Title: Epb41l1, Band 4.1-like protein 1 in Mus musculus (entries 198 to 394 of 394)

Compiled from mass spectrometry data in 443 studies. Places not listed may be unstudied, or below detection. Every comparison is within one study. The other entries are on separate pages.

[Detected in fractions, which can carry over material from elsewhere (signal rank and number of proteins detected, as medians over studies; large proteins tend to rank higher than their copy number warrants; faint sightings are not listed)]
- kidney, nuclear extract; no. 1400 of 7200 (1 study)
- GT1-7 cells, mitochondria; no. 990 of 3400 (1 study)
- gonadal white adipocytes, culture medium; no. 1400 of 6900 (1 study)
- brain and spinal cord, myelin; no. 1200 of 4400 (1 study)

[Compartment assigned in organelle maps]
- plasma membrane (UniProt gives cytoplasm and cytoskeleton); cortical neurons

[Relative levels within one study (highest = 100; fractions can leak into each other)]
- telencephalon 100, cerebellum 80, kidney 69, spleen 49, down to lung 38
- brain 100, kidney 32, liver 12
- BV-2 cells 100, microglia 3, cultured microglia 3
- brain 100, kidney 33, liver 17
- brain 100, kidney 24, subcutaneous white adipose tissue 24, gonadal adipose tissue 23, down to heart 5
- dorsal spinal cord 100, sciatic nerve 28, dorsal root ganglion 11, paw skin 10
- fractions of 4T1 cells: small extracellular vesicles 100, large extracellular vesicles 58, motile vesicles 47, 2800 g pellet 35, down to blebbisomes 34

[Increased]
- Compound 27 Elovl1 inhibitor (5 days) vs vehicle [cytoplasmic fraction of bone marrow cells from INR leukemic mice co-cultured with bone marrow endothelial cells]: 1.6x (n=3)
- Compound 27 Elovl1 inhibitor (7 days) vs vehicle [membrane fraction of bone marrow cells from INR leukemic mice co-cultured with bone marrow endothelial cells]: 4.3x (n=3)
- Beng50 vs untreated, wild-type cells [cultured mouse cells with wild-type ZNG1]: 1.5x (n=4)
- ZNG1 mutant vs wild type, both with Beng50 [cultured mouse cells with mutant ZNG1 vs cultured mouse cells with wild-type ZNG1]: 2.1x (n=4)
- PD0325901 only (CHIR99021 withdrawn) for 3 days vs 2iL [mouse E14Tg2a embryonic stem cells]: 1.6x (n=3)
- mTOR inhibitor (48 h) vs untreated [mouse E14 embryonic stem cells]: 1.6x (n=3)
- Lsd1 knockout vs wild type [mouse CCE embryonic stem cells]: 1.3x (n=4)
- Elp3 knockout vs control, both with 50 nM rapamycin [mouse EPP2 pancreatic cancer cells with doxycycline-induced Cas9]: 1.5x (n=5)
- 50 nM rapamycin (40 h) vs DMSO in Ctu1 knockout cells [mouse EPP2 pancreatic cancer cells with doxycycline-induced Cas9]: 1.7x (n=5)
- 50 nM rapamycin (40 h) vs DMSO in Elp3 knockout cells [mouse EPP2 pancreatic cancer cells with doxycycline-induced Cas9]: 1.7x (n=5)
- 4 weeks vs 1 week of age [kidney of C57BL/6J mice]: 1.7x (n=10)
- AML1-ETO-driven vs MLL-AF9-driven leukemia [leukemia stem cell-enriched GFP+Kit+ bone marrow cells from mice transplanted with LSK cells transduced with an oncogene]: quantified only in AML1-ETO (n=4)
- hepatocyte-specific HyD-LIR-Venus expression (Alb-Cre) vs HyD-LIR flox/flox control without Cre [livers of 5-week-old HyD-LIR flox/flox mice]: 8.9x
- hepatocyte Tsc1 knockout with RagA GTP vs wild type [livers of adult female mice after 24 h fasting]: 2.9x (n=4)
- liver-specific Lonp1 knockout vs wild type [liver of mice]: 1.9x (n=3)
- hepatocyte-specific Atg7 knockout vs control [cytoplasmic fraction of livers from 3-month-old C57BL/6 mice]: 6.4x
- hepatocyte Atg7 knockout with p62 S351A vs control [cytoplasmic fraction of livers from 3-month-old C57BL/6 mice]: 3.7x
- brigatinib vs DMSO [mouse lung tumor-derived cells expressing Eml4-Alk variant 3]: quantified only in V3 brigatinib (n=4)
- APP NL-G-F knock-in vs wild type, 12 months old [CD11b-positive microglia isolated from cerebrum of mice]: 2.4x (n=3)
- E15.5 vs E14 [neocortex lysate of CD-1 mice]: 5.8x (n=3)
- P0 vs E17 [neocortex lysate of CD-1 mice]: 2x (n=3)
- E17 vs E15.5 [polysome fraction from neocortex of CD-1 mice]: 1.9x (n=3)
- postnatal day 15 vs day 10 [oocytes isolated from mouse ovaries]: quantified only in P15 (n=6)

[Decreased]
- methyl beta-cyclodextrin (6 h) vs vehicle [membrane fraction of bone marrow cells from INR leukemic mice cultured ex vivo]: 1.6x (n=3)
- Mtch2 siRNA knockdown vs control siRNA [mitochondria isolated from immortalized mouse brown adipocytes differentiated in culture]: 1.7x (n=4)
- Igf2 GGCT motif deletion vs wild type [C2C12 mouse myoblast cell lysates]: 2x
- wild-type C. rodentium-attached cells (6 dpi) vs uninfected [EpCAM+ colonic epithelial cells sorted from distal colon of C57BL/6 mice]: 2.4x (n=3)
- CRM12 C. rodentium-attached cells (6 dpi) vs uninfected [EpCAM+ colonic epithelial cells sorted from distal colon of C57BL/6 mice]: 2.4x (n=3)
- 48 h of epiblast-like cell induction vs untreated [mouse embryonic stem cells (E14TG2a) differentiated towards epiblast-like cells]: 5.7x (n=4)
- 72 h of epiblast-like cell induction vs untreated [mouse embryonic stem cells (E14TG2a) differentiated towards epiblast-like cells]: 19x (n=4)
- serum/LIF steady state vs 2iL ground state [mouse E14Tg2a embryonic stem cells]: 3.9x (n=3)
- 2iL to serum/LIF for 1 day vs 2iL [mouse E14Tg2a embryonic stem cells]: 1.6x (n=3)
- 2iL to serum/LIF for 7 days vs 2iL [mouse E14Tg2a embryonic stem cells]: 2.5x (n=3)
- CHIR99021 only (PD0325901 withdrawn) for 1 day vs 2iL [mouse E14Tg2a embryonic stem cells]: 1.9x (n=3)
- CHIR99021 only (PD0325901 withdrawn) for 3 days vs 2iL [mouse E14Tg2a embryonic stem cells]: 1.7x (n=3)
- XO vs XX wild type [female 1.8 XX mouse embryonic stem cells]: 2.1x (n=6)
- Klhl13 and Dusp9 heterozygous deletion vs XX wild type [female 1.8 XX mouse embryonic stem cells]: 1.9x (n=6)
- wild-type LSD1 rescue vs Lsd1 knockout [mouse CCE embryonic stem cells]: 1.3x (n=4)
- catalytic-mutant LSD1 (A540E/K662A) rescue vs Lsd1 knockout [mouse CCE embryonic stem cells]: 1.5x (n=4)
- epiblast-like cells (48 h differentiation) vs naive embryonic stem cells, both wild type [epiblast-like cells differentiated for 48 h from mouse J1 embryonic stem cells vs naive mouse J1 embryonic stem cells cultured in 2i/LIF]: 2.8x (n=3)
- 120 h vs 0 h [mouse embryonic stem cell-derived gastruloids]: quantified only in 0 h (n=3)
- Kdm5b knockout pool vs wild type [immortalized adult-derived mouse microglial (IMG) cells]: 2.4x (n=3)
- wild-type Citrobacter rodentium infection vs uninfected [intestinal epithelial cells isolated from the colon of mice]: 1.8x (n=2)
- p62 T352A knock-in vs p62 wild type, both with hepatocyte Atg7 knockout [cytoplasmic fraction of livers from 3-month-old C57BL/6 mice]: 6.4x
- Neisseria OMVs (50 µg/mL, 24 h) vs PBS [mouse macrophages in culture]: 1.8x (n=3)
- IL-4 and IL-33 vs untreated [cultured primary mouse mast cells]: 1.5x (n=4)
- Ndufs4 knockout vs non-targeting control [allograft tumors of mouse melanoma cells grown in C57BL/6 mice]: 1.8x (n=4)
- Mfn2 knockout vs control, at 8 weeks [YFP-high sorted Purkinje neurons of mice]: 1.7x (n=3)
- corneal abrasion (18 h) vs basal, in Pax6+/- mutant mice [tears of adult female mice]: 1.6x (n=5)
- corneal abrasion (18 h) vs basal, in Pax6+/- mutant mice [tears of adult male mice]: 2.1x (n=5)

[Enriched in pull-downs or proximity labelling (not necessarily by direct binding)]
- astrocyte TurboID endfoot pull-down vs tdTomato control pull-down, both LPS-injected [streptavidin pull-downs of biotinylated proteins from isolated cortical blood vessels of adult mice with astrocyte-specific AAV expression]: 2.6x (n=3)
- Arl13b-TurboID vs wild type without TurboID [streptavidin pull-downs of biotinylated proteins from brain of adult mice]: 12x (n=3)
- Nex-TurboID vs wild type without TurboID [streptavidin pull-downs of biotinylated proteins from brain of adult mice]: 2.1x (n=3)
- TH-Cre;Rosa26-TurboID biotinylated-protein pull-down vs wild-type without TurboID [streptavidin pull-downs from brainstem of adult mice]: 2.8x (n=3)
- CNTNAP2 BioID pull-down vs luciferase BioID control [BioID streptavidin pull-downs from cultured mouse cortical neurons]: 3x (n=3)
- BirA*-Roquin-1 pull-down vs BirA* alone [streptavidin pull-downs of BirA*-fusion proximity labeling in mouse embryonic fibroblasts (MEFs)]: 58x (n=4)
- Advillin-Cre TurboID vs Cre-negative control, both given biotin water [streptavidin pull-downs from plantar paw skin of adult mice fed biotin water]: 2.8x (n=9)
- Anxa1-Cre APEX2 pull-down vs Cre-negative control, Lrrk2 G2019S vehicle [streptavidin pull-downs of APEX2-biotinylated proteins from the striatum of adult mice with Anxa1-Cre-targeted dopamine axons]: 8.1x (n=3)
- Anxa1-Cre APEX2 pull-down vs Cre-negative control, Lrrk2 G2019S vehicle [streptavidin pull-downs of APEX2-biotinylated proteins from the substantia nigra pars compacta of adult mice with Anxa1-Cre-targeted dopamine neurons]: 4.8x (n=3)

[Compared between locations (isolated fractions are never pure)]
- MoVes vs small EVs [extracellular vesicles from mouse 4T1 breast cancer cells]: 1.9x lower (n=3)
- brain capillary fraction vs whole brain lysate [Mus musculus]: 7.1x lower (n=4)
- isolated brain endothelial cells vs full brain tissue [Mus musculus]: 20x lower (n=4)
- cerebellum vs hippocampus, males [Mus musculus synaptic membranes]: 1.6x lower (n=4)
- cerebellum vs frontal cortex [Mus musculus]: 1.6x lower (n=8)
- GFP-positive interneurons vs GFP-negative cells, both sham [Mus musculus]: 1.5x lower (n=6)
- cTECs vs mTECs [Mus musculus]: 1.8x lower (n=3)
- distal vs proximal colon epithelium [Mus musculus]: 1.6x lower (n=4)
- dorsal spinal cord vs dorsal root ganglia [Mus musculus]: 9x higher (n=6)
- kidney vs brain [Mus musculus]: 3.1x lower (n=2)
- kidney vs liver, ZT4 [Mus musculus nuclear extract]: 11x higher (n=3)
- kidney vs liver, ZT7 [Mus musculus nuclear extract]: 15x higher (n=3)
- kidney vs liver, ZT10 [Mus musculus nuclear extract]: 13x higher (n=3)
- liver vs kidney [Mus musculus]: 1.8x lower (n=4)
- liver vs brain [Mus musculus]: 8.6x lower (n=2)
- liver vs brain [Mus musculus]: 5.8x lower (n=2)
- lung vs kidney [Mus musculus]: 1.6x lower (n=3)
- lung vs liver, ZT7 [Mus musculus nuclear extract]: 3.8x higher (n=3)
- lung vs liver, ZT10 [Mus musculus nuclear extract]: 3.4x higher (n=3)

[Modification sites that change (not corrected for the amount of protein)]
- S430 phosphorylation (Q9Z2H5): insulin (100 nM, 10 min) vs no insulin, in control cells [mouse 3T3-L1 adipocytes differentiated in culture]: 1.6x lower (n=6)
- S430 phosphorylation (Q9Z2H5): dexamethasone vs untreated, both insulin-stimulated [mouse 3T3-L1 adipocytes differentiated in culture]: 1.9x lower (n=4)
- S430 phosphorylation (Q9Z2H5): dexamethasone vs untreated, both unstimulated [mouse 3T3-L1 adipocytes differentiated in culture]: 2.5x lower (n=4)
- S430 phosphorylation (Q9Z2H5): TNF vs untreated, both unstimulated [mouse 3T3-L1 adipocytes differentiated in culture]: 1.9x lower (n=4)
- S430 phosphorylation (Q9Z2H5): human ULK1 re-expression vs vector control, both starved in HBSS [ULK1/ULK2 double knockout mouse embryonic fibroblasts]: 4.7x higher (n=5)
- S430 phosphorylation (Q9Z2H5): 72 h of epiblast-like cell induction vs untreated [mouse embryonic stem cells (E14TG2a) differentiated towards epiblast-like cells]: quantified only in 0 min (n=4)
- S437 phosphorylation (Q9Z2H5): LY2090314 (100 nM, 20 min) vs DMSO [mouse 3T3-L1 adipocytes differentiated in culture]: 22x lower (n=4)
- S441 phosphorylation (Q9Z2H5): insulin stimulation vs no insulin, both untreated [3T3-L1 adipocytes differentiated in culture from fibroblasts]: 1.5x higher (n=4)
- S441 phosphorylation (Q9Z2H5): HBSS starvation (1 h) vs fed DMEM, in ULK1-re-expressing cells [ULK1/ULK2 double knockout mouse embryonic fibroblasts]: 1.7x lower (n=5)
- S441 phosphorylation (Q9Z2H5): human ULK1 re-expression vs vector control, both starved in HBSS [ULK1/ULK2 double knockout mouse embryonic fibroblasts]: 2x lower (n=5)
- S461 phosphorylation (Q9Z2H5): HBSS starvation (1 h) vs fed DMEM, in ULK1-re-expressing cells [ULK1/ULK2 double knockout mouse embryonic fibroblasts]: 1.9x higher (n=5)
- S461 and/or S466 phosphorylation (Q9Z2H5): insulin (100 nM, 10 min) vs no insulin, in control cells [mouse 3T3-L1 adipocytes differentiated in culture]: 2.8x lower (n=6)
- S461 and/or S466 phosphorylation (Q9Z2H5): insulin (100 nM, 10 min) vs no insulin, in dexamethasone-treated cells [mouse 3T3-L1 adipocytes differentiated in culture]: 1.9x lower (n=4)
- S461 and/or S466 phosphorylation (Q9Z2H5): insulin (100 nM, 10 min) vs no insulin, in MPQ-treated cells [mouse 3T3-L1 adipocytes differentiated in culture]: 2.5x lower (n=4)
- S461 and/or S466 phosphorylation (Q9Z2H5): antimycin A vs untreated, both insulin-stimulated [mouse 3T3-L1 adipocytes differentiated in culture]: 1.8x higher (n=4)
- S461 and/or S466 phosphorylation (Q9Z2H5): TNF vs untreated, both unstimulated [mouse 3T3-L1 adipocytes differentiated in culture]: 1.7x lower (n=4)
- S466 phosphorylation (Q9Z2H5): HBSS starvation (1 h) vs fed DMEM, in ULK1-re-expressing cells [ULK1/ULK2 double knockout mouse embryonic fibroblasts]: 2.2x higher (n=5)
- S510 phosphorylation (Q9Z2H5): insulin (100 nM, 10 min) vs no insulin, in dexamethasone-treated cells [mouse 3T3-L1 adipocytes differentiated in culture]: 1.6x lower (n=4)
- S510 phosphorylation (Q9Z2H5): dexamethasone vs untreated, both insulin-stimulated [mouse 3T3-L1 adipocytes differentiated in culture]: 2.3x higher (n=4)
- S510 phosphorylation (Q9Z2H5): antimycin A vs untreated, both insulin-stimulated [mouse 3T3-L1 adipocytes differentiated in culture]: 9.6x higher (n=4)
- S510 phosphorylation (Q9Z2H5): dexamethasone vs untreated, both unstimulated [mouse 3T3-L1 adipocytes differentiated in culture]: 2.9x higher (n=4)
- S510 phosphorylation (Q9Z2H5): antimycin A vs untreated, both unstimulated [mouse 3T3-L1 adipocytes differentiated in culture]: 6.3x higher (n=4)
- S510 phosphorylation (Q9Z2H5): day 3 vs day 1 after plating, Erk1 R84H [mouse NIH3T3 cell clones stably expressing human Erk1]: 11x lower (n=3)
- S510 phosphorylation (Q9Z2H5): day 3 vs day 1 after plating, Erk1 R84S [mouse NIH3T3 cell clones stably expressing human Erk1]: 2.3x lower (n=3)
- S510 phosphorylation (Q9Z2H5): BVD-523 vs no inhibitor, Erk1 R84S, day 3 [mouse NIH3T3 cell clones stably expressing human Erk1]: 6x lower (n=3)
- S540 phosphorylation (Q9Z2H5): BCNU and auranofin (2 h) vs untreated, both stimulated with insulin [3T3-L1 adipocytes differentiated in culture from fibroblasts]: 2.9x higher (n=4)
- S540 phosphorylation (Q9Z2H5): insulin stimulation vs no insulin, both untreated [3T3-L1 adipocytes differentiated in culture from fibroblasts]: 2.1x higher (n=4)
- S540 phosphorylation (Q9Z2H5): LY2090314 (100 nM, 20 min) vs DMSO [mouse 3T3-L1 adipocytes differentiated in culture]: 2.5x lower (n=4)
- S540 phosphorylation (Q9Z2H5): insulin (100 nM, 10 min) vs no insulin, in control cells [mouse 3T3-L1 adipocytes differentiated in culture]: 2.1x higher (n=6)
- S540 phosphorylation (Q9Z2H5): insulin (100 nM, 10 min) vs no insulin, in dexamethasone-treated cells [mouse 3T3-L1 adipocytes differentiated in culture]: 6.9x higher (n=4)
- S540 phosphorylation (Q9Z2H5): insulin (100 nM, 10 min) vs no insulin, in TNF-treated cells [mouse 3T3-L1 adipocytes differentiated in culture]: 3.8x higher (n=4)
- S540 phosphorylation (Q9Z2H5): insulin (100 nM, 10 min) vs no insulin, in MPQ-treated cells [mouse 3T3-L1 adipocytes differentiated in culture]: 3x higher (n=4)
- S540 phosphorylation (Q9H4G0): 4OHT induction of cRAF-ErT2 (2 h) vs non-induced, both with DMSO [Erk1-knockout, Erk2-null mouse embryonic stem cells expressing analogue-sensitive Erk2 Q103A and inducible cRAF-ErT2]: 2.7x higher (n=3)
- S540 phosphorylation (Q9H4G0): 1-NM-PP1 vs DMSO pretreatment, both with 4OHT induction [Erk1-knockout, Erk2-null mouse embryonic stem cells expressing analogue-sensitive Erk2 Q103A and inducible cRAF-ErT2]: 2.4x lower (n=3)
- S541 phosphorylation (Q9Z2H5): insulin stimulation vs no insulin, both untreated [3T3-L1 adipocytes differentiated in culture from fibroblasts]: 4.6x higher (n=4)
- S541 phosphorylation (Q9Z2H5): chronic insulin vs untreated, both insulin-stimulated [mouse 3T3-L1 adipocytes differentiated in culture]: 2.7x lower (n=4)
- S541 phosphorylation (Q9H4G0): 4OHT induction of cRAF-ErT2 (2 h) vs non-induced, both with DMSO [Erk1-knockout, Erk2-null mouse embryonic stem cells expressing analogue-sensitive Erk2 Q103A and inducible cRAF-ErT2]: 1.4x higher (n=3)
- S541 phosphorylation (Q9H4G0): 1-NM-PP1 vs DMSO pretreatment, both with 4OHT induction [Erk1-knockout, Erk2-null mouse embryonic stem cells expressing analogue-sensitive Erk2 Q103A and inducible cRAF-ErT2]: 1.4x lower (n=3)
- S544 phosphorylation (Q9Z2H5): BCNU and auranofin (2 h) vs untreated, both stimulated with insulin [3T3-L1 adipocytes differentiated in culture from fibroblasts]: 1.9x higher (n=4)
- S544 phosphorylation (Q9Z2H5): insulin stimulation vs no insulin, both untreated [3T3-L1 adipocytes differentiated in culture from fibroblasts]: 2.5x higher (n=4)
- S544 phosphorylation (Q9Z2H5): insulin (100 nM, 10 min) vs no insulin, in control cells [mouse 3T3-L1 adipocytes differentiated in culture]: 3.6x higher (n=6)
- S544 phosphorylation (Q9Z2H5): insulin (100 nM, 10 min) vs no insulin, in dexamethasone-treated cells [mouse 3T3-L1 adipocytes differentiated in culture]: 11x higher (n=4)
- S544 phosphorylation (Q9Z2H5): chronic insulin vs untreated, both insulin-stimulated [mouse 3T3-L1 adipocytes differentiated in culture]: 2.1x lower (n=4)
- S544 phosphorylation (Q9Z2H5): dexamethasone vs untreated, both insulin-stimulated [mouse 3T3-L1 adipocytes differentiated in culture]: 1.9x lower (n=4)
- S544 phosphorylation (Q9Z2H5): dexamethasone vs untreated, both unstimulated [mouse 3T3-L1 adipocytes differentiated in culture]: 6.2x lower (n=4)
- S544 phosphorylation (Q9Z2H5): TrkC D240A;D242A knock-in vs wild type [cortex of 4-6 week-old mice]: 1.5x higher (n=4)
- S544 phosphorylation (Q9H4G0): 4OHT induction of cRAF-ErT2 (2 h) vs non-induced, both with DMSO [Erk1-knockout, Erk2-null mouse embryonic stem cells expressing analogue-sensitive Erk2 Q103A and inducible cRAF-ErT2]: 1.7x higher (n=3)
- S544 phosphorylation (Q9H4G0): 1-NM-PP1 vs DMSO pretreatment, both with 4OHT induction [Erk1-knockout, Erk2-null mouse embryonic stem cells expressing analogue-sensitive Erk2 Q103A and inducible cRAF-ErT2]: 1.5x lower (n=3)
- S544 phosphorylation (Q9Z2H5): full-length Fgfr2 overexpression vs GFP [mouse NMuMG mammary epithelial cells stably expressing the indicated construct]: 1.9x higher (n=4)
- S544 phosphorylation (Q9Z2H5): Fgfr2 lacking exon 18 overexpression vs GFP [mouse NMuMG mammary epithelial cells stably expressing the indicated construct]: 1.6x higher (n=4)
- S544 and/or S546 phosphorylation (Q9Z2H5): P301S (PS19) tauopathy model vs wild type [brain (anterior left hemisphere) of mice]: 1.7x lower (n=4)
- S546 phosphorylation (Q9Z2H5): BCNU and auranofin (2 h) vs untreated, both stimulated with insulin [3T3-L1 adipocytes differentiated in culture from fibroblasts]: 2.7x lower (n=4)
- S546 phosphorylation (Q9Z2H5): dexamethasone vs untreated, both unstimulated [mouse 3T3-L1 adipocytes differentiated in culture]: 2.8x lower (n=4)
- S546 phosphorylation (Q9H4G0): 4OHT induction of cRAF-ErT2 (2 h) vs non-induced, both with DMSO [Erk1-knockout, Erk2-null mouse embryonic stem cells expressing analogue-sensitive Erk2 Q103A and inducible cRAF-ErT2]: 2.2x higher (n=3)
- S546 phosphorylation (Q9H4G0): 1-NM-PP1 vs DMSO pretreatment, both with 4OHT induction [Erk1-knockout, Erk2-null mouse embryonic stem cells expressing analogue-sensitive Erk2 Q103A and inducible cRAF-ErT2]: 2.1x lower (n=3)
- S546 phosphorylation (Q9Z2H5): day 3 vs day 1 after plating, Erk1 R84S [mouse NIH3T3 cell clones stably expressing human Erk1]: 3.2x lower (n=3)
- S546 phosphorylation (Q9Z2H5): full-length Fgfr2 overexpression vs GFP [mouse NMuMG mammary epithelial cells stably expressing the indicated construct]: 2.1x higher (n=4)
- S546 phosphorylation (Q9Z2H5): Fgfr2 lacking exon 18 vs full-length Fgfr2 [mouse NMuMG mammary epithelial cells stably expressing the indicated construct]: 1.7x lower (n=4)
- S578 phosphorylation (Q9Z2H5): dexamethasone vs untreated, both insulin-stimulated [mouse 3T3-L1 adipocytes differentiated in culture]: 2.1x lower (n=4)
- S578 phosphorylation (Q9Z2H5): dexamethasone vs untreated, both unstimulated [mouse 3T3-L1 adipocytes differentiated in culture]: 1.7x lower (n=4)
- S60 phosphorylation (Q9Z2H5): TrkC D240A;D242A knock-in vs wild type [cortex of 4-6 week-old mice]: 1.5x lower (n=4)
- S639 phosphorylation (Q9Z2H5): insulin (100 nM, 10 min) vs no insulin, in control cells [mouse 3T3-L1 adipocytes differentiated in culture]: 1.7x lower (n=6)
- S639 phosphorylation (Q9Z2H5): insulin (100 nM, 10 min) vs no insulin, in MPQ-treated cells [mouse 3T3-L1 adipocytes differentiated in culture]: 1.7x lower (n=4)
- S639 phosphorylation (Q9Z2H5): dexamethasone vs untreated, both insulin-stimulated [mouse 3T3-L1 adipocytes differentiated in culture]: 1.7x lower (n=4)
- S639 phosphorylation (Q9Z2H5): TNF vs untreated, both insulin-stimulated [mouse 3T3-L1 adipocytes differentiated in culture]: 1.7x lower (n=4); this study has 2 more such comparisons
- S639 phosphorylation (Q9Z2H5): 72 h of epiblast-like cell induction vs untreated [mouse embryonic stem cells (E14TG2a) differentiated towards epiblast-like cells]: quantified only in 0 min (n=4)
- S648 phosphorylation (Q9Z2H5): dexamethasone vs untreated, both insulin-stimulated [mouse 3T3-L1 adipocytes differentiated in culture]: 1.8x lower (n=4)
- S648 phosphorylation (Q9Z2H5): dexamethasone vs untreated, both unstimulated [mouse 3T3-L1 adipocytes differentiated in culture]: 2.1x lower (n=4)
- S650 phosphorylation (Q9Z2H5): dexamethasone vs untreated, both insulin-stimulated [mouse 3T3-L1 adipocytes differentiated in culture]: 1.8x lower (n=4)
- S650 phosphorylation (Q9Z2H5): dexamethasone vs untreated, both unstimulated [mouse 3T3-L1 adipocytes differentiated in culture]: 2.2x lower (n=4)
- S665 phosphorylation (Q9Z2H5): dexamethasone vs untreated, both insulin-stimulated [mouse 3T3-L1 adipocytes differentiated in culture]: 2.1x lower (n=4)
- S665 phosphorylation (Q9Z2H5): dexamethasone vs untreated, both unstimulated [mouse 3T3-L1 adipocytes differentiated in culture]: 1.7x lower (n=4)
- S671 phosphorylation (Q9Z2H5): dexamethasone vs untreated, both insulin-stimulated [mouse 3T3-L1 adipocytes differentiated in culture]: 1.8x lower (n=4)
- S677 phosphorylation (Q9Z2H5): dexamethasone vs untreated, both unstimulated [mouse 3T3-L1 adipocytes differentiated in culture]: 2.6x lower (n=4)
- S677 phosphorylation (Q9Z2H5): P301S (PS19) tauopathy model vs wild type [brain (anterior left hemisphere) of mice]: 1.6x lower (n=4)
- S684 phosphorylation (Q9Z2H5): dexamethasone vs untreated, both insulin-stimulated [mouse 3T3-L1 adipocytes differentiated in culture]: 2x lower (n=4)
- S684 phosphorylation (Q9Z2H5): TNF vs untreated, both insulin-stimulated [mouse 3T3-L1 adipocytes differentiated in culture]: 1.7x lower (n=4)
- S684 phosphorylation (Q9Z2H5): dexamethasone vs untreated, both unstimulated [mouse 3T3-L1 adipocytes differentiated in culture]: 2x lower (n=4)
- S684 phosphorylation (Q9Z2H5): TNF vs untreated, both unstimulated [mouse 3T3-L1 adipocytes differentiated in culture]: 1.7x lower (n=4)
- S69 phosphorylation (Q9Z2H5): chronic insulin vs untreated, both insulin-stimulated [mouse 3T3-L1 adipocytes differentiated in culture]: 1.5x lower (n=4)
- S721 phosphorylation (Q9Z2H5): insulin stimulation vs no insulin, both untreated [3T3-L1 adipocytes differentiated in culture from fibroblasts]: 2.5x higher (n=4)
- S721 phosphorylation (Q9Z2H5): insulin (100 nM, 10 min) vs no insulin, in MPQ-treated cells [mouse 3T3-L1 adipocytes differentiated in culture]: quantified only in MPQ insulin (n=4)
- S721 phosphorylation (Q9Z2H5): Fgfr2 lacking exon 18 vs full-length Fgfr2 [mouse NMuMG mammary epithelial cells stably expressing the indicated construct]: quantified only in Fgfr2-FL (n=4)
- S782 phosphorylation (Q9Z2H5): dexamethasone vs untreated, both insulin-stimulated [mouse 3T3-L1 adipocytes differentiated in culture]: 1.8x lower (n=4)
- S782 phosphorylation (Q9Z2H5): antimycin A vs untreated, both insulin-stimulated [mouse 3T3-L1 adipocytes differentiated in culture]: 1.5x lower (n=4)
- S782 phosphorylation (Q9Z2H5): dexamethasone vs untreated, both unstimulated [mouse 3T3-L1 adipocytes differentiated in culture]: 2.4x lower (n=4)
- S782 phosphorylation (Q9Z2H5): TNF vs untreated, both unstimulated [mouse 3T3-L1 adipocytes differentiated in culture]: 1.6x lower (n=4)
- S782 phosphorylation (Q9Z2H5): antimycin A vs untreated, both unstimulated [mouse 3T3-L1 adipocytes differentiated in culture]: 1.7x lower (n=4)
- S782 phosphorylation (Q9Z2H5): full-length Fgfr2 overexpression vs GFP [mouse NMuMG mammary epithelial cells stably expressing the indicated construct]: 1.8x higher (n=4)
- T475 phosphorylation (Q9Z2H5): insulin stimulation vs no insulin, both untreated [3T3-L1 adipocytes differentiated in culture from fibroblasts]: quantified only in control insulin (n=4)
- T475 phosphorylation (Q9Z2H5): insulin (100 nM, 10 min) vs no insulin, in control cells [mouse 3T3-L1 adipocytes differentiated in culture]: 3.7x higher (n=6)
- T475 phosphorylation (Q9Z2H5): chronic insulin vs untreated, both insulin-stimulated [mouse 3T3-L1 adipocytes differentiated in culture]: 3x lower (n=4)
- T475 phosphorylation (Q9Z2H5): dexamethasone vs untreated, both insulin-stimulated [mouse 3T3-L1 adipocytes differentiated in culture]: 2.2x lower (n=4)
- T477 phosphorylation (Q9Z2H5): insulin (100 nM, 10 min) vs no insulin, in control cells [mouse 3T3-L1 adipocytes differentiated in culture]: quantified only in control insulin (n=6)
- T517 phosphorylation (Q9Z2H5): TrkC D240A;D242A knock-in vs wild type [cortex of 4-6 week-old mice]: 1.4x higher (n=4)
- T550 phosphorylation (Q9Z2H5): dexamethasone vs untreated, both insulin-stimulated [mouse 3T3-L1 adipocytes differentiated in culture]: 2.8x lower (n=4)
- T550 phosphorylation (Q9Z2H5): antimycin A vs untreated, both insulin-stimulated [mouse 3T3-L1 adipocytes differentiated in culture]: 1.5x lower (n=4)
- T550 phosphorylation (Q9Z2H5): dexamethasone vs untreated, both unstimulated [mouse 3T3-L1 adipocytes differentiated in culture]: 3.4x lower (n=4)
- T550 phosphorylation (Q9Z2H5): day 3 vs day 1 after plating, Erk1 R84H [mouse NIH3T3 cell clones stably expressing human Erk1]: 2.8x lower (n=3)
- T652 phosphorylation (Q9Z2H5): dexamethasone vs untreated, both insulin-stimulated [mouse 3T3-L1 adipocytes differentiated in culture]: 1.7x lower (n=4)
- T685 phosphorylation (Q9Z2H5): dexamethasone vs untreated, both insulin-stimulated [mouse 3T3-L1 adipocytes differentiated in culture]: 1.8x lower (n=4)
- T685 phosphorylation (Q9Z2H5): dexamethasone vs untreated, both unstimulated [mouse 3T3-L1 adipocytes differentiated in culture]: 2.2x lower (n=4)
- T685 phosphorylation (Q9Z2H5): TNF vs untreated, both unstimulated [mouse 3T3-L1 adipocytes differentiated in culture]: 1.8x lower (n=4)
- T685 phosphorylation (Q9Z2H5): antimycin A vs untreated, both unstimulated [mouse 3T3-L1 adipocytes differentiated in culture]: 1.5x lower (n=4)
- T732 phosphorylation (Q9Z2H5): chronic insulin vs untreated, both insulin-stimulated [mouse 3T3-L1 adipocytes differentiated in culture]: 3.8x higher (n=4)
- Y68 phosphotyrosine (Q9Z2H5): Fgfr2 lacking exon 18 vs full-length Fgfr2 [mouse NMuMG mammary epithelial cells stably expressing the indicated construct]: 2.8x higher (n=3)